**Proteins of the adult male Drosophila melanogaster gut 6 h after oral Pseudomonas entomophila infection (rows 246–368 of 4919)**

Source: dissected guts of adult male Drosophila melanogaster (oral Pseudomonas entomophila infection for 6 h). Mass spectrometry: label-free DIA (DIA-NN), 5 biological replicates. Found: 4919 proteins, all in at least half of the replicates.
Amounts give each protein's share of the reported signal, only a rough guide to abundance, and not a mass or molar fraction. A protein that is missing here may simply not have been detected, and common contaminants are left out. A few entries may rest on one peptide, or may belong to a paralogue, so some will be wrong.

{"Rank": 246, "Gene": "trol", "Accession": "Q9W4Y3", "Description": "Terribly reduced optic lobes, isoform AT", "Organism": "Drosophila melanogaster", "Amount (ppm)": 830}
{"Rank": 247, "Gene": "RpS28b", "Accession": "Q9W334", "Description": "Small ribosomal subunit protein eS28", "Organism": "Drosophila melanogaster", "Amount (ppm)": 830}
{"Rank": 248, "Gene": "Tudor-SN", "Accession": "Q9W0S7", "Description": "Staphylococcal nuclease domain-containing protein 1", "Organism": "Drosophila melanogaster", "Amount (ppm)": 830}
{"Rank": 249, "Gene": "Dmel\\CG6726", "Accession": "Q9VCR2", "Description": "N-acyl-aliphatic-L-amino acid amidohydrolase", "Organism": "Drosophila melanogaster", "Amount (ppm)": 820}
{"Rank": 250, "Gene": "Acox3", "Accession": "B7Z028", "Description": "Acyl-coenzyme A oxidase", "Organism": "Drosophila melanogaster", "Amount (ppm)": 820}
{"Rank": 251, "Gene": "AOX3", "Accession": "Q9VF51", "Description": "Aldehyde oxidase 3, isoform A", "Organism": "Drosophila melanogaster", "Amount (ppm)": 820}
{"Rank": 252, "Gene": "Pdxk", "Accession": "Q7KUC2", "Description": "Pyridoxal kinase", "Organism": "Drosophila melanogaster", "Amount (ppm)": 810}
{"Rank": 253, "Gene": "Acsl", "Accession": "A0A0B4KFE4", "Description": "Acyl-CoA synthetase long-chain, isoform J", "Organism": "Drosophila melanogaster", "Amount (ppm)": 810}
{"Rank": 254, "Gene": "VhaSFD", "Accession": "Q9V3J1", "Description": "V-type proton ATPase subunit H", "Organism": "Drosophila melanogaster", "Amount (ppm)": 800}
{"Rank": 255, "Gene": "Fatp1", "Accession": "E1JHE4", "Description": "Fatty acid transport protein 1, isoform F", "Organism": "Drosophila melanogaster", "Amount (ppm)": 800}
{"Rank": 256, "Gene": "Dmel\\CG12171", "Accession": "Q9VNF3", "Description": "RE01652p", "Organism": "Drosophila melanogaster", "Amount (ppm)": 790}
{"Rank": 257, "Gene": "beta-Spec", "Accession": "Q00963", "Description": "Spectrin beta chain", "Organism": "Drosophila melanogaster", "Amount (ppm)": 790}
{"Rank": 258, "Gene": "SdhB", "Accession": "P21914", "Description": "Succinate dehydrogenase [ubiquinone] iron-sulfur subunit, mitochondrial", "Organism": "Drosophila melanogaster", "Amount (ppm)": 790}
{"Rank": 259, "Gene": "ATPsynE", "Accession": "O77134", "Description": "ATP synthase subunit e, mitochondrial", "Organism": "Drosophila melanogaster", "Amount (ppm)": 790}
{"Rank": 260, "Gene": "Dmel\\CG17597", "Accession": "Q9VJ43", "Description": "Sterol carrier protein 2", "Organism": "Drosophila melanogaster", "Amount (ppm)": 780}
{"Rank": 261, "Gene": "RhoGDI", "Accession": "Q9VW59", "Description": "Rho GDP-dissociation inhibitor 3", "Organism": "Drosophila melanogaster", "Amount (ppm)": 780}
{"Rank": 262, "Gene": "Gpdh1", "Accession": "P13706", "Description": "Glycerol-3-phosphate dehydrogenase [NAD(+)], cytoplasmic", "Organism": "Drosophila melanogaster", "Amount (ppm)": 770}
{"Rank": 263, "Gene": "lost", "Accession": "Q9VN21", "Description": "LD30155p", "Organism": "Drosophila melanogaster", "Amount (ppm)": 770}
{"Rank": 264, "Gene": "CG13665", "Accession": "Q8IMT4", "Description": "CHK domain-containing protein", "Organism": "Drosophila melanogaster", "Amount (ppm)": 770}
{"Rank": 265, "Gene": "RpS29", "Accession": "Q9VH69", "Description": "Small ribosomal subunit protein uS14", "Organism": "Drosophila melanogaster", "Amount (ppm)": 760}
{"Rank": 266, "Gene": "sea", "Accession": "Q7KSQ0", "Description": "Citrate transport protein", "Organism": "Drosophila melanogaster", "Amount (ppm)": 760}
{"Rank": 267, "Gene": "kappaTry", "Accession": "A1Z8J7", "Description": "KappaTry", "Organism": "Drosophila melanogaster", "Amount (ppm)": 760}
{"Rank": 268, "Gene": "14-3-3epsilon", "Accession": "P92177", "Description": "14-3-3 protein epsilon", "Organism": "Drosophila melanogaster", "Amount (ppm)": 750}
{"Rank": 269, "Gene": "Mitofilin", "Accession": "P91928", "Description": "MICOS complex subunit Mic60", "Organism": "Drosophila melanogaster", "Amount (ppm)": 750}
{"Rank": 270, "Gene": "Gs1", "Accession": "P20477", "Description": "Glutamine synthetase 1, mitochondrial", "Organism": "Drosophila melanogaster", "Amount (ppm)": 750}
{"Rank": 271, "Gene": "eEF1gamma", "Accession": "Q9NJH0", "Description": "Elongation factor 1-gamma", "Organism": "Drosophila melanogaster", "Amount (ppm)": 750}
{"Rank": 272, "Gene": "mt:Cyt-b", "Accession": "P18935", "Description": "Cytochrome b", "Organism": "Drosophila melanogaster", "Amount (ppm)": 740}
{"Rank": 273, "Gene": "Idh3b", "Accession": "Q9VD58", "Description": "Isocitric dehydrogenase subunit beta", "Organism": "Drosophila melanogaster", "Amount (ppm)": 740}
{"Rank": 274, "Gene": "Dmel\\CG3987", "Accession": "Q9VFC9", "Description": "GH09123p", "Organism": "Drosophila melanogaster", "Amount (ppm)": 740}
{"Rank": 275, "Gene": "regucalcin", "Accession": "Q76NR6", "Description": "Regucalcin, isoform D", "Organism": "Drosophila melanogaster", "Amount (ppm)": 730}
{"Rank": 276, "Gene": "Dmel\\CG10467", "Accession": "Q9VRU1", "Description": "Aldose 1-epimerase", "Organism": "Drosophila melanogaster", "Amount (ppm)": 730}
{"Rank": 277, "Gene": "apolpp", "Accession": "Q9V496", "Description": "Apolipophorins", "Organism": "Drosophila melanogaster", "Amount (ppm)": 730}
{"Rank": 278, "Gene": "Tppl", "Accession": "Q9VM18", "Description": "Trehalose 6-phosphate phosphatase", "Organism": "Drosophila melanogaster", "Amount (ppm)": 730}
{"Rank": 279, "Gene": "Rab3", "Accession": "P25228", "Description": "Ras-related protein Rab-3", "Organism": "Drosophila melanogaster", "Amount (ppm)": 730}
{"Rank": 280, "Gene": "Dmel\\CG13492", "Accession": "Q8MLU9", "Description": "DUF753 domain-containing protein", "Organism": "Drosophila melanogaster", "Amount (ppm)": 720}
{"Rank": 281, "Gene": "ClpX", "Accession": "A0A0B4LID7", "Description": "Caseinolytic protease chaperone subunit, isoform C", "Organism": "Drosophila melanogaster", "Amount (ppm)": 720}
{"Rank": 282, "Gene": "Dmel\\CG5506", "Accession": "Q9VVM2", "Description": "LP12049p", "Organism": "Drosophila melanogaster", "Amount (ppm)": 710}
{"Rank": 283, "Gene": "Hsc70-5", "Accession": "P29845", "Description": "Heat shock 70 kDa protein cognate 5", "Organism": "Drosophila melanogaster", "Amount (ppm)": 710}
{"Rank": 284, "Gene": "Mtpalpha", "Accession": "Q9V397", "Description": "Enoyl-CoA hydratase", "Organism": "Drosophila melanogaster", "Amount (ppm)": 710}
{"Rank": 285, "Gene": "Glyp", "Accession": "Q9XTL9", "Description": "Glycogen phosphorylase", "Organism": "Drosophila melanogaster", "Amount (ppm)": 700}
{"Rank": 286, "Gene": "UK114", "Accession": "Q9V3W0", "Description": "RutC family protein UK114", "Organism": "Drosophila melanogaster", "Amount (ppm)": 690}
{"Rank": 287, "Gene": "Fum1", "Accession": "Q9W3X6", "Description": "Fumarate hydratase", "Organism": "Drosophila melanogaster", "Amount (ppm)": 680}
{"Rank": 288, "Gene": "Tsp42Ed", "Accession": "Q7JWV7", "Description": "Tetraspanin", "Organism": "Drosophila melanogaster", "Amount (ppm)": 680}
{"Rank": 289, "Gene": "Ar3", "Accession": "Q9Y112", "Description": "BcDNA.GH10614", "Organism": "Drosophila melanogaster", "Amount (ppm)": 680}
{"Rank": 290, "Gene": "Prx3", "Accession": "Q9VEJ0", "Description": "Thioredoxin-dependent peroxide reductase, mitochondrial", "Organism": "Drosophila melanogaster", "Amount (ppm)": 670}
{"Rank": 291, "Gene": "ND-B17", "Accession": "Q9V3W2", "Description": "NADH dehydrogenase [ubiquinone] 1 beta subcomplex subunit 6", "Organism": "Drosophila melanogaster", "Amount (ppm)": 670}
{"Rank": 292, "Gene": "Dmel\\CG4377", "Accession": "Q9W2C4", "Description": "GH06474p", "Organism": "Drosophila melanogaster", "Amount (ppm)": 670}
{"Rank": 293, "Gene": "hts", "Accession": "Q02645", "Description": "Protein hu-li tai shao", "Organism": "Drosophila melanogaster", "Amount (ppm)": 670}
{"Rank": 294, "Gene": "ScsbetaA", "Accession": "Q95U38", "Description": "Succinate--CoA ligase", "Organism": "Drosophila melanogaster", "Amount (ppm)": 670}
{"Rank": 295, "Gene": "SdhA", "Accession": "Q94523", "Description": "Succinate dehydrogenase [ubiquinone] flavoprotein subunit, mitochondrial", "Organism": "Drosophila melanogaster", "Amount (ppm)": 670}
{"Rank": 296, "Gene": "Sodh-1", "Accession": "O96299", "Description": "Sorbitol dehydrogenase", "Organism": "Drosophila melanogaster", "Amount (ppm)": 670}
{"Rank": 297, "Gene": "RpL36A", "Accession": "Q9VLT7", "Description": "IP17351p", "Organism": "Drosophila melanogaster", "Amount (ppm)": 670}
{"Rank": 298, "Gene": "FASN1", "Accession": "B7Z001", "Description": "Fatty acid synthase 1, isoform C", "Organism": "Drosophila melanogaster", "Amount (ppm)": 660}
{"Rank": 299, "Gene": "CG12562", "Accession": "Q9VP02", "Description": "Aldose 1-epimerase", "Organism": "Drosophila melanogaster", "Amount (ppm)": 660}
{"Rank": 300, "Gene": "Ugt302C1", "Accession": "Q9VGT3", "Description": "GM04645p", "Organism": "Drosophila melanogaster", "Amount (ppm)": 660}
{"Rank": 301, "Gene": "Rpt6/Rpt2", "Accession": "O18413", "Description": "26S proteasome regulatory subunit 8", "Organism": "Drosophila melanogaster", "Amount (ppm)": 660}
{"Rank": 302, "Gene": "cg7461", "Accession": "A1ZBJ2", "Description": "Very long-chain specific acyl-CoA dehydrogenase, mitochondrial", "Organism": "Drosophila melanogaster", "Amount (ppm)": 660}
{"Rank": 303, "Gene": "Rho1", "Accession": "P48148", "Description": "Ras-like GTP-binding protein Rho1", "Organism": "Drosophila melanogaster", "Amount (ppm)": 660}
{"Rank": 304, "Gene": "Chd64", "Accession": "Q9VZI1", "Description": "Transgelin", "Organism": "Drosophila melanogaster", "Amount (ppm)": 660}
{"Rank": 305, "Gene": "CG8775", "Accession": "Q8INH6", "Description": "glutamyl aminopeptidase", "Organism": "Drosophila melanogaster", "Amount (ppm)": 650}
{"Rank": 306, "Gene": "Sply", "Accession": "Q9V7Y2", "Description": "Sphingosine-1-phosphate lyase", "Organism": "Drosophila melanogaster", "Amount (ppm)": 640}
{"Rank": 307, "Gene": "CG9332", "Accession": "Q8INU6", "Description": "Glyoxylate reductase/hydroxypyruvate reductase", "Organism": "Drosophila melanogaster", "Amount (ppm)": 640}
{"Rank": 308, "Gene": "Dmel\\CG5958", "Accession": "Q9VM12", "Description": "MIP26555p1", "Organism": "Drosophila melanogaster", "Amount (ppm)": 640}
{"Rank": 309, "Gene": "betaTub97EF", "Accession": "Q8MST5", "Description": "Tubulin beta chain", "Organism": "Drosophila melanogaster", "Amount (ppm)": 640}
{"Rank": 310, "Gene": "Calr", "Accession": "P29413", "Description": "Calreticulin", "Organism": "Drosophila melanogaster", "Amount (ppm)": 630}
{"Rank": 311, "Gene": "mAcon2", "Accession": "Q8T4D6", "Description": "Aconitate hydratase, mitochondrial", "Organism": "Drosophila melanogaster", "Amount (ppm)": 630}
{"Rank": 312, "Gene": "Cyp9f2", "Accession": "Q9VG82", "Description": "Probable cytochrome P450 9f2", "Organism": "Drosophila melanogaster", "Amount (ppm)": 630}
{"Rank": 313, "Gene": "Dmel\\CG18547", "Accession": "Q9VGF3", "Description": "IP11040p", "Organism": "Drosophila melanogaster", "Amount (ppm)": 630}
{"Rank": 314, "Gene": "CtsB", "Accession": "Q9VY87", "Description": "Cathepsin B1, isoform A", "Organism": "Drosophila melanogaster", "Amount (ppm)": 630}
{"Rank": 315, "Gene": "Irp-1B", "Accession": "Q9VGZ3", "Description": "Cytoplasmic aconitate hydratase", "Organism": "Drosophila melanogaster", "Amount (ppm)": 630}
{"Rank": 316, "Gene": "Vha16-1", "Accession": "P23380", "Description": "V-type proton ATPase 16 kDa proteolipid subunit c", "Organism": "Drosophila melanogaster", "Amount (ppm)": 630}
{"Rank": 317, "Gene": "ND-75", "Accession": "Q94511", "Description": "NADH-ubiquinone oxidoreductase 75 kDa subunit, mitochondrial", "Organism": "Drosophila melanogaster", "Amount (ppm)": 620}
{"Rank": 318, "Gene": "RpL37A", "Accession": "Q9VMU4", "Description": "Large ribosomal subunit protein eL43", "Organism": "Drosophila melanogaster", "Amount (ppm)": 620}
{"Rank": 319, "Gene": "ND-39", "Accession": "Q9VPE2", "Description": "NADH dehydrogenase (Ubiquinone) 39 kDa subunit, isoform A", "Organism": "Drosophila melanogaster", "Amount (ppm)": 610}
{"Rank": 320, "Gene": "Cyt-c1", "Accession": "Q9VRL0", "Description": "Cytochrome c1, isoform A", "Organism": "Drosophila melanogaster", "Amount (ppm)": 610}
{"Rank": 321, "Gene": "RpL37-1", "Accession": "Q9VXX8", "Description": "Large ribosomal subunit protein eL37A", "Organism": "Drosophila melanogaster", "Amount (ppm)": 610}
{"Rank": 322, "Gene": "RpS27", "Accession": "Q9VBU9", "Description": "40S ribosomal protein S27", "Organism": "Drosophila melanogaster", "Amount (ppm)": 600}
{"Rank": 323, "Gene": "SsRbeta", "Accession": "Q9VUZ0", "Description": "Translocon-associated protein subunit beta", "Organism": "Drosophila melanogaster", "Amount (ppm)": 600}
{"Rank": 324, "Gene": "Dmel\\CG11309", "Accession": "Q9VP51", "Description": "LD40450p", "Organism": "Drosophila melanogaster", "Amount (ppm)": 600}
{"Rank": 325, "Gene": "Treh", "Accession": "Q9W2M2", "Description": "Trehalase", "Organism": "Drosophila melanogaster", "Amount (ppm)": 600}
{"Rank": 326, "Gene": "His1", "Accession": "P02255", "Description": "Histone H1", "Organism": "Drosophila melanogaster", "Amount (ppm)": 590}
{"Rank": 327, "Gene": "Sccpdh2", "Accession": "Q9VG81", "Description": "RH49330p", "Organism": "Drosophila melanogaster", "Amount (ppm)": 590}
{"Rank": 328, "Gene": "Sec61alpha", "Accession": "Q8STG9", "Description": "DSec61alpha", "Organism": "Drosophila melanogaster", "Amount (ppm)": 590}
{"Rank": 329, "Gene": "betaTub85D/betaTub56D", "Accession": "P61857", "Description": "Tubulin beta-2 chain", "Organism": "Drosophila melanogaster", "Amount (ppm)": 590}
{"Rank": 330, "Gene": "mnl", "Accession": "Q1I8U1", "Description": "Monalysin", "Organism": "Pseudomonas entomophila", "Amount (ppm)": 590}
{"Rank": 331, "Gene": "Ak3", "Accession": "Q9VGU6", "Description": "GTP:AMP phosphotransferase, mitochondrial", "Organism": "Drosophila melanogaster", "Amount (ppm)": 580}
{"Rank": 332, "Gene": "RpL29", "Accession": "Q24154", "Description": "Large ribosomal subunit protein eL29", "Organism": "Drosophila melanogaster", "Amount (ppm)": 580}
{"Rank": 333, "Gene": "NTPase", "Accession": "M9PBV2", "Description": "NTPase, isoform F", "Organism": "Drosophila melanogaster", "Amount (ppm)": 570}
{"Rank": 334, "Gene": "AspRS", "Accession": "Q7K0E6", "Description": "Aspartate--tRNA ligase, cytoplasmic", "Organism": "Drosophila melanogaster", "Amount (ppm)": 570}
{"Rank": 335, "Gene": "Mgstl", "Accession": "Q8SY19", "Description": "Glutathione transferase", "Organism": "Drosophila melanogaster", "Amount (ppm)": 570}
{"Rank": 336, "Gene": "Pgk", "Accession": "Q01604", "Description": "Phosphoglycerate kinase", "Organism": "Drosophila melanogaster", "Amount (ppm)": 570}
{"Rank": 337, "Gene": "bic", "Accession": "Q7KM15", "Description": "Transcription factor BTF3", "Organism": "Drosophila melanogaster", "Amount (ppm)": 570}
{"Rank": 338, "Gene": "Nap1", "Accession": "Q9W1G7", "Description": "LD21576p", "Organism": "Drosophila melanogaster", "Amount (ppm)": 570}
{"Rank": 339, "Gene": "LManV", "Accession": "Q9VLH9", "Description": "Alpha-mannosidase", "Organism": "Drosophila melanogaster", "Amount (ppm)": 560}
{"Rank": 340, "Gene": "pAbp", "Accession": "P21187", "Description": "Polyadenylate-binding protein", "Organism": "Drosophila melanogaster", "Amount (ppm)": 550}
{"Rank": 341, "Gene": "B52", "Accession": "P26686", "Description": "Serine-arginine protein 55", "Organism": "Drosophila melanogaster", "Amount (ppm)": 550}
{"Rank": 342, "Gene": "Swim", "Accession": "Q7JWQ7", "Description": "RE01730p", "Organism": "Drosophila melanogaster", "Amount (ppm)": 550}
{"Rank": 343, "Gene": "Cpr", "Accession": "Q27597", "Description": "NADPH--cytochrome P450 reductase", "Organism": "Drosophila melanogaster", "Amount (ppm)": 550}
{"Rank": 344, "Gene": "CG32780", "Accession": "X2JCG8", "Description": "Oligopeptide transporter 1", "Organism": "Drosophila melanogaster", "Amount (ppm)": 550}
{"Rank": 345, "Gene": "Glt", "Accession": "P33438", "Description": "Glutactin", "Organism": "Drosophila melanogaster", "Amount (ppm)": 550}
{"Rank": 346, "Gene": "tsf", "Accession": "Q1I627", "Description": "Elongation factor Ts", "Organism": "Pseudomonas entomophila", "Amount (ppm)": 550}
{"Rank": 347, "Gene": "Dmel\\CG6178", "Accession": "Q9VCC6", "Description": "Luciferin 4-monooxygenase", "Organism": "Drosophila melanogaster", "Amount (ppm)": 540}
{"Rank": 348, "Gene": "Gclm", "Accession": "Q9VCW6", "Description": "GCS light chain", "Organism": "Drosophila melanogaster", "Amount (ppm)": 540}
{"Rank": 349, "Gene": "Dmel\\CG1532", "Accession": "Q9VRD4", "Description": "Uncharacterized protein, isoform A", "Organism": "Drosophila melanogaster", "Amount (ppm)": 540}
{"Rank": 350, "Gene": "Cndp2", "Accession": "Q8MT58", "Description": "Carnosine dipeptidase 2, isoform A", "Organism": "Drosophila melanogaster", "Amount (ppm)": 540}
{"Rank": 351, "Gene": "Scsalpha1", "Accession": "Q94522", "Description": "Succinate--CoA ligase [ADP/GDP-forming] subunit alpha, mitochondrial", "Organism": "Drosophila melanogaster", "Amount (ppm)": 540}
{"Rank": 352, "Gene": "GstO3", "Accession": "Q9VSL2", "Description": "Glutathione S transferase O3", "Organism": "Drosophila melanogaster", "Amount (ppm)": 540}
{"Rank": 353, "Gene": "GC1", "Accession": "Q9VGF7", "Description": "Glutamate carrier 1, isoform A", "Organism": "Drosophila melanogaster", "Amount (ppm)": 540}
{"Rank": 354, "Gene": "Rab11", "Accession": "O18335", "Description": "Rab11", "Organism": "Drosophila melanogaster", "Amount (ppm)": 530}
{"Rank": 355, "Gene": "Gip", "Accession": "P36951", "Description": "Putative hydroxypyruvate isomerase", "Organism": "Drosophila melanogaster", "Amount (ppm)": 530}
{"Rank": 356, "Gene": "Dmel\\CG31974", "Accession": "M9PDQ9", "Description": "Uncharacterized protein, isoform D", "Organism": "Drosophila melanogaster", "Amount (ppm)": 530}
{"Rank": 357, "Gene": "Cyp6a23", "Accession": "Q9V771", "Description": "Probable cytochrome P450 6a23", "Organism": "Drosophila melanogaster", "Amount (ppm)": 520}
{"Rank": 358, "Gene": "Cyp9b2", "Accession": "Q9V4I1", "Description": "Cytochrome P450 9b2", "Organism": "Drosophila melanogaster", "Amount (ppm)": 520}
{"Rank": 359, "Gene": "kst", "Accession": "A8JNJ6", "Description": "Karst, isoform E", "Organism": "Drosophila melanogaster", "Amount (ppm)": 520}
{"Rank": 360, "Gene": "CG12726", "Accession": "Q9VYC9", "Description": "FI16963p1", "Organism": "Drosophila melanogaster", "Amount (ppm)": 520}
{"Rank": 361, "Gene": "Agpat4", "Accession": "Q9VV49", "Description": "1-Acylglycerol-3-phosphate O-acyltransferase 4, isoform A", "Organism": "Drosophila melanogaster", "Amount (ppm)": 520}
{"Rank": 362, "Gene": "rplU", "Accession": "Q1IF15", "Description": "Large ribosomal subunit protein bL21", "Organism": "Pseudomonas entomophila", "Amount (ppm)": 520}
{"Rank": 363, "Gene": "Tsf1", "Accession": "Q9VWV6", "Description": "Transferrin", "Organism": "Drosophila melanogaster", "Amount (ppm)": 520}
{"Rank": 364, "Gene": "pepCG10602", "Accession": "Q9VJ39", "Description": "Leukotriene A(4) hydrolase", "Organism": "Drosophila melanogaster", "Amount (ppm)": 520}
{"Rank": 365, "Gene": "Dmel\\CG5254", "Accession": "Q9V3T2", "Description": "EG:BACR19J1.2 protein", "Organism": "Drosophila melanogaster", "Amount (ppm)": 520}
{"Rank": 366, "Gene": "TER94", "Accession": "Q7KN62", "Description": "Transitional endoplasmic reticulum ATPase TER94", "Organism": "Drosophila melanogaster", "Amount (ppm)": 510}
{"Rank": 367, "Gene": "Phb2", "Accession": "A8DYI6", "Description": "Prohibitin", "Organism": "Drosophila melanogaster", "Amount (ppm)": 510}
{"Rank": 368, "Gene": "groEL", "Accession": "Q1I5E2", "Description": "Chaperonin GroEL", "Organism": "Pseudomonas entomophila", "Amount (ppm)": 510}